## LOC100282043 – Photosystem II repair protein PSB27-H1 chloroplastic, Zea mays [C0P7G8]

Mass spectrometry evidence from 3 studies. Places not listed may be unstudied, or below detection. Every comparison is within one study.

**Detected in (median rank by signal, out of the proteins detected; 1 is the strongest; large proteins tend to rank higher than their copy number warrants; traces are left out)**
  leaf (Zea mays with Bipolaris maydis): no. 25 of 680 (1 study)
  leaf: no. 100 of 1700 (1 study)

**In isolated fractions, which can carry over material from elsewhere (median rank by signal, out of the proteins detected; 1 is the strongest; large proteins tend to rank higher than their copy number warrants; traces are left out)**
  leaf, depleted of abundant proteins: no. 92 of 2100 (1 study)

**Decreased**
  leaves of drought-sensitive popcorn inbred line L61 (Zea mays var. everta); water stress vs well-watered: 2.7x (n=3)